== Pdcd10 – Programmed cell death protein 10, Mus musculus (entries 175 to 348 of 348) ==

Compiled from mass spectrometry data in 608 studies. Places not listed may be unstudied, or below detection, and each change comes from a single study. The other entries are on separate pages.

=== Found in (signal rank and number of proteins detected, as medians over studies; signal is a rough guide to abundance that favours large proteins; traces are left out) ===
  J774A.1 cells [no. 2100 of 5900 (1 study)]
  large intestine [no. 2300 of 7300 (1 study)]
  cardiac outflow tract [no. 2200 of 6200 (1 study)]
  granulosa cells [no. 1600 of 3200 (1 study)]
  dentate gyrus [no. 1700 of 3800 (2 studies, 1100 to 2300)]
  testis [no. 2100 of 5900 (7 studies, 1200 to 3500)]
  aortic root [no. 1400 of 2400 (1 study)]
  epididymal white adipose tissue [no. 2100 of 5500 (4 studies, 1900 to 2800)]
  activated splenocytes [no. 2000 of 5000 (1 study)]
  gonadal adipose tissue [no. 2300 of 6400 (1 study)]
  skin fibroblasts [no. 2100 of 5400 (1 study)]
  embryo [no. 2100 of 5400 (2 studies, 2000 to 2200)]
  cortical cultures [no. 1900 of 4200 (1 study)]
  striatum [no. 2200 of 5700 (7 studies, 650 to 3300)]
  sublingual gland [no. 1800 of 3900 (1 study)]
  forebrain [no. 2500 of 7600 (1 study)]
  IMG microglial cells [no. 2600 of 7700 (2 studies, 2100 to 3000)]
  Paneth cells [no. 2000 of 4600 (1 study)]
  mIMCD-3 cells [no. 2100 of 5100 (2 studies, 1400 to 2800)]
  cerebral cortex [no. 2200 of 5600 (12 studies, middle half 1900 to 2500)]
  glomerular endothelial cells [no. 1900 of 4000 (1 study)]
  MutuDC cells [no. 2400 of 6400 (1 study)]
  cardiac endothelial cells [no. 1400 of 2100 (1 study)]
  alveolar type 2 cells [no. 1800 of 3700 (1 study)]
  B16 cells [no. 2200 of 5600 (1 study)]
  prostate [no. 1700 of 3100 (2 studies, 1500 to 1900)]
  right ventricle [no. 2100 of 4900 (3 studies, 1800 to 2500)]
  left ventricle [no. 2100 of 4900 (4 studies, 1800 to 2600)]
  LLC cells [no. 2200 of 5500 (1 study)]
  cardiomyocytes [no. 2300 of 5800 (2 studies, 2000 to 2700)]
  colon (Mus musculus with Citrobacter rodentium) [no. 2100 of 4700 (1 study)]
  submandibular gland [no. 1900 of 3900 (1 study)]
  cortical neurons [no. 2400 of 6000 (5 studies, 1500 to 3100)]
  CLU177 cells [no. 2000 of 4100 (1 study)]
  inhibitory forebrain neurons [no. 1900 of 3800 (1 study)]
  N9 microglia [no. 2500 of 6300 (1 study)]
  lens [no. 1700 of 3100 (2 studies)]
  brown adipose tissue [no. 2400 of 5600 (6 studies, 1800 to 3300)]
  heart [no. 2100 of 4500 (22 studies, middle half 1700 to 2400)]
  MIN6 cells [no. 2400 of 5600 (2 studies, 1600 to 3100)]
  cortical cultures (Mus musculus with Human alphaherpesvirus 1) [no. 2000 of 4100 (1 study)]
  forepaw [no. 1900 of 3500 (1 study)]
  Paneth cells (Mus musculus with Salmonella enterica) [no. 2200 of 4600 (1 study)]
  skeletal muscle [no. 2400 of 5600 (4 studies, 2300 to 2700)]
  cerebral microvessels [no. 1600 of 2300 (1 study)]
  osteoclasts [no. 1900 of 3400 (1 study)]
  lens fiber cells [no. 1600 of 2400 (1 study)]
  ML-1 cells [no. 2700 of 7000 (1 study)]
  soleus muscle [no. 2300 of 4900 (4 studies, 1600 to 3200)]
  fibroblasts [no. 2600 of 6400 (2 studies, 2300 to 3000)]
  BV-2 cells [no. 2600 of 6100 (4 studies, 1400 to 3200)]
  gastruloids [no. 2300 of 5000 (1 study)]
  frontal cortex [no. 2400 of 5400 (2 studies, 1800 to 3100)]
  hippocampal CA pyramidal cell layer [no. 2000 of 3800 (1 study)]
  oocytes [no. 2000 of 3600 (4 studies, 1400 to 2800)]
  spermatocytes [no. 2800 of 7000 (1 study)]
  corpus callosum [no. 2400 of 5100 (2 studies, 2300 to 2500)]
  liver [no. 2600 of 5700 (52 studies, middle half 2300 to 2900)]
  GT1-7 cells [no. 2200 of 4200 (1 study)]
  prefrontal cortex [no. 2700 of 6200 (3 studies, 2500 to 3200)]
  tendon [no. 2100 of 3600 (1 study)]
  oocytes and preimplantation embryos [no. 1800 of 2600 (1 study)]
  bone marrow inflammatory monocytes [no. 2800 of 6700 (1 study)]
  cultured hippocampal neurons [no. 2300 of 4400 (1 study)]
  CGR8 cells [no. 2700 of 6000 (1 study)]
  colon epithelial cells [no. 2400 of 4700 (5 studies, 1800 to 3400)]
  retinal progenitor cells [no. 2400 of 4700 (1 study)]
  gastrocnemius muscle [no. 2300 of 4100 (3 studies, 1400 to 2600)]
  cecum [no. 2300 of 4200 (1 study)]
  3T3-L1 adipocytes [no. 2000 of 3000 (1 study)]
  spinal cord stem cell cultures [no. 2500 of 4900 (1 study)]
  Pfa1 cells [no. 2300 of 4100 (1 study)]
  induced regulatory T cells [no. 2200 of 3800 (1 study)]
  pancreatic cancer organoids [no. 2600 of 5100 (1 study)]
  dentate gyrus granule cell layer [no. 2200 of 3700 (1 study)]
  circle of Willis [no. 2300 of 4000 (1 study)]
  ventral tegmental area [no. 2100 of 3200 (1 study)]
  round spermatids [no. 2900 of 6100 (2 studies, 2600 to 3200)]
  olfactory bulb [no. 2600 of 4800 (2 studies, 1700 to 3400)]
  heart infarct border zone [no. 2000 of 2900 (1 study)]
  reprogrammed hepatocytes [no. 2300 of 3800 (1 study)]
  NCU10K cells [no. 2300 of 3600 (1 study)]
  liver endothelial cells [no. 2400 of 4100 (1 study)]
  NSC-34 cells [no. 3000 of 6300 (1 study)]
  primary myoblasts [no. 2900 of 6000 (1 study)]
  astrocytes [no. 3200 of 6800 (2 studies, 2700 to 3700)]
  hepatocytes [no. 2800 of 5300 (4 studies, 1600 to 4000)]
  heart left ventricle [no. 2700 of 4600 (2 studies, 2100 to 3200)]
  cortico-hippocampal neurons [no. 2400 of 3800 (1 study)]
  cancer-associated fibroblasts [no. 3000 of 5500 (1 study)]
  Neuro-2a cells [no. 3500 of 7200 (2 studies, 3300 to 3600)]
  spinal cord neural stem cells [no. 3000 of 5400 (1 study)]
  LM3 cells [no. 3200 of 5800 (1 study)]
  kidney medullary cells [no. 2900 of 4200 (1 study)]
  embryo head [no. 4000 of 7400 (1 study)]
  B16-F10 cells [no. 4000 of 7400 (1 study)]
  MH22a cells [no. 4000 of 6300 (1 study)]

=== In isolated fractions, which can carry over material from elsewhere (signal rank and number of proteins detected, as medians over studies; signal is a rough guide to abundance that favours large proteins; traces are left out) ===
  T-cell blasts, T-cell immunological synaptosomes [no. 250 of 3300 (1 study)]
  lung, nuclear extract [no. 500 of 7400 (1 study)]
  brain, peptide fraction (molecular weight cut-off filtrate) [no. 160 of 680 (1 study)]
  bone marrow neutrophils, neutrophil extracellular traps [no. 420 of 4600 (1 study)]
  T-cell blasts, exosomes [no. 380 of 3100 (1 study)]
  bone marrow neutrophils, neutrophil extracellular traps (Mus musculus with SFTS virus) [no. 450 of 4200 (1 study)]
  kidney, nuclear extract [no. 640 of 7200 (1 study)]
  cytotoxic T cells, extracellular vesicles [no. 330 of 1500 (1 study)]
  blood plasma, extracellular vesicles [no. 340 of 1500 (1 study)]
  bone marrow, cytoplasm [no. 790 of 7300 (1 study)]
  brain microvessels, microvascular fragments [no. 1100 of 9100 (1 study)]
  dermal microvascular endothelial cells, extracellular vesicles [no. 710 of 3300 (1 study)]
  small intestinal epithelial cells, cytosol [no. 880 of 4900 (1 study)]
  gonadal white adipocytes, culture medium [no. 1200 of 6900 (1 study)]
  C2C12 cells, cytoplasm [no. 1200 of 6900 (1 study)]
  mesothelial cells, cytosol [no. 930 of 4200 (1 study)]
  bone marrow, membranes [no. 1300 of 8500 (1 study)]
  mesothelial cells, membranes [no. 1100 of 6000 (1 study)]
  stem cells, chromatin [no. 1000 of 4300 (1 study)]
  embryonic stem cells, nucleus [no. 1200 of 5400 (2 studies, 1100 to 1200)]
  cortical neuron neurites, neurites [no. 1100 of 4500 (1 study)]
  hippocampus, cytosol [no. 1600 of 7800 (1 study)]
  small intestinal epithelial cells, membranes [no. 1600 of 6400 (1 study)]
  cortical neuron soma, soma [no. 1600 of 5800 (1 study)]
  cerebral cortex, cytosol [no. 1900 of 8200 (1 study)]
  liver, nuclear extract [no. 1700 of 6500 (1 study)]
  hippocampus, synaptosomes [no. 2200 of 8100 (1 study)]
  cerebral cortex, synaptosomes [no. 2200 of 8100 (1 study)]

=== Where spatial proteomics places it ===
  actin cytoskeleton [E14TG2a cells]

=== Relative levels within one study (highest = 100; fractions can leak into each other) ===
  spleen 100, thymus 52, lung 41, kidney 26
  cultured microglia 100, microglia 41, BV-2 cells 29
  brain 100, kidney 97, liver 57
  lung 100, bone marrow 89, stomach 82, brain 80, down to liver 37
  fractions of 4T1 cells: 2800 g pellet 100, small extracellular vesicles 91, large extracellular vesicles 74, motile vesicles 50, down to blebbisomes 46

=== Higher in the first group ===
  day 4 neutrophils vs day 0 progenitors, control cells [neutrophils differentiated from mouse Hoxb8 cells for 4 days vs mouse Hoxb8 cell-derived progenitors, before differentiation]: 2.8x (n=3)
  hepatocyte Tsc1 knockout with RagA GTP vs wild type [livers of adult female mice after 24 h fasting]: 1.3x (n=4)
  postnatal day 10 vs day 5 [oocytes isolated from mouse ovaries]: 1.5x (n=6)
  Ube2h conditional knockout (Vav1-Cre) vs wild type [sorted blood reticulocytes of mice]: 1.3x (n=3)
  Maea conditional knockout (Vav1-Cre) vs wild type [sorted blood reticulocytes of mice]: 1.4x (n=2)

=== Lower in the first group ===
  anti-CD40 + IL-4 (40 h) vs naive [B cells purified from lymph nodes of adult C57BL/6 mice]: 2.7x (n=3)
  anti-IgM (40 h) vs naive [B cells purified from lymph nodes of adult C57BL/6 mice]: 1.7x (n=3)
  anti-IgM + anti-CD40 (40 h) vs naive [B cells purified from lymph nodes of adult C57BL/6 mice]: 2x (n=3)
  anti-IgM + anti-CD40 + IL-4 (40 h) vs naive [B cells purified from lymph nodes of adult C57BL/6 mice]: 2.7x (n=3)
  anti-IgM + IL-4 (40 h) vs naive [B cells purified from lymph nodes of adult C57BL/6 mice]: 2.9x (n=3)
  CD3/CD28 activation for 48 h vs non-stimulated, empty vector [primary CD4+ T cells from mice transduced with an empty vector]: 1.6x (n=4)
  CD3/CD28 stimulation for 48 h vs not stimulated, Foxk1 knockout [CD8+ T cells from wild-type mice]: 2x (n=4)
  wild-type C. rodentium-attached cells (6 dpi) vs uninfected [EpCAM+ colonic epithelial cells sorted from distal colon of C57BL/6 mice]: 1.9x (n=3)
  CRM12 C. rodentium-attached cells (6 dpi) vs uninfected [EpCAM+ colonic epithelial cells sorted from distal colon of C57BL/6 mice]: 1.6x (n=3)
  CYLD-deficient vs wild-type, day 3 of reprogramming [mouse embryonic fibroblasts and early iPSC colonies during reprogramming with Yamanaka factors]: 1.9x (n=3)
  CYLD-deficient vs wild-type, day 4 of reprogramming [mouse embryonic fibroblasts and early iPSC colonies during reprogramming with Yamanaka factors]: 1.9x (n=3)
  LPS (12 h) vs untreated [immortalised bone marrow-derived macrophages (iBMDM) from mice, control sgRNA]: 1.7x (n=4)
  LPS (24 h) vs untreated, in MARCKS knockout cells [immortalized mouse macrophages with CRISPR MARCKS knockout]: 1.5x (n=3)
  Crybb3 promoter deletion vs wild type, 3 months old [whole lenses of 3-month-old C57BL/6 mice]: 2.1x (n=2)
  Bothrops jararaca venom (3 h) vs saline [lung of mice]: 1.5x (n=6)
  postnatal day 21 vs day 15 [oocytes isolated from mouse ovaries]: 1.5x (n=6)
  LPS vs untreated, in ROSA control knockout cells [RAW264.7-Dox-Cas9 mouse macrophage cells with Cas9 induced by doxycycline]: 1.6x (n=3)
  activated (CD11a-positive) vs control (CD11a-negative) CD4+ T cells, in wild-type mice [flow-sorted splenic CD4+ T cells from Plasmodium chabaudi-infected mice at day 6 of infection]: 1.9x (n=3)
  activated (CD11a-positive) vs control (CD11a-negative) CD4+ T cells, in P2rx7 knockout mice [flow-sorted splenic CD4+ T cells from Plasmodium chabaudi-infected mice at day 6 of infection]: 1.9x (n=3)
  smooth muscle-specific LRP1 knockout vs wild type [superior mesenteric artery of 14-week-old mice]: 1.7x (n=4)

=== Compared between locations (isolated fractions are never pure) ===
  MoVes vs small EVs [extracellular vesicles from mouse 4T1 breast cancer cells]: 1.6x lower (n=3)
  MoVes vs large EVs [extracellular vesicles from mouse 4T1 breast cancer cells]: 1.7x lower (n=3)
  brain capillary fraction vs whole brain lysate [Mus musculus]: 1.6x lower (n=4)
  cerebellum vs frontal cortex [Mus musculus]: 1.6x lower (n=8)
  distal vs proximal colon epithelium [Mus musculus]: 1.7x higher (n=4)
  kidney vs liver, ZT4 [Mus musculus nuclear extract]: 3.9x higher (n=3)
  kidney vs liver, ZT7 [Mus musculus nuclear extract]: 1.9x higher (n=3)
  kidney vs liver, ZT10 [Mus musculus nuclear extract]: 1.7x higher (n=3)
  liver vs brain [Mus musculus]: 1.8x lower (n=2)
  lung vs liver, ZT7 [Mus musculus nuclear extract]: 3.7x higher (n=3)
  lung vs liver, ZT10 [Mus musculus nuclear extract]: 3.3x higher (n=3)
  nucleus vs whole cell input [mouse neural stem cells]: 1.6x lower (n=4)
  nucleus vs cytosol [mouse neural stem cells]: 1.7x lower (n=4)
  TIS vs parental cell lysate [Mus musculus T-cell blasts]: 9.1x higher (n=3)
  exosomes vs parental cell lysate [Mus musculus T-cell blasts]: 7.9x higher (n=3)
  TIS vs parental cell lysate [Mus musculus T-cell blasts]: 11x higher (n=3)
  exosomes vs parental cell lysate [Mus musculus T-cell blasts]: 4.2x higher (n=3)
  thymus vs spleen [Mus musculus]: 2.2x lower (n=3)